Title: Q9HBB3, 60S ribosomal protein L6, Homo sapiens

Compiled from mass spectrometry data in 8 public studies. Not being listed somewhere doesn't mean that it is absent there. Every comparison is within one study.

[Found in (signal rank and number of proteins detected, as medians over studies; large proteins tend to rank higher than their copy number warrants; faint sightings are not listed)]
- liver microtissues | no. 98 of 1300 (1 study)
- T2 cells | no. 190 of 4700 (1 study)
- hTERT-BJ-5ta fibroblasts | no. 160 of 2300 (1 study)
- coronary artery smooth muscle cells | no. 220 of 3600 (2 studies, 190 to 250)
- craniopharyngioma | no. 520 of 5300 (1 study)

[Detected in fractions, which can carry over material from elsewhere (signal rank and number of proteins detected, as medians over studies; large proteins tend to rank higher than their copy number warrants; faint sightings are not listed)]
- RPE-1 cells, cell-derived extracellular matrix | no. 220 of 1200 (1 study)

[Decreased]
- interferon gamma (M1 polarisation) vs M-CSF-only control — surface proteins of human monocyte-derived macrophages differentiated in culture from CD14+ blood monocytes — 1.7-fold (n=2)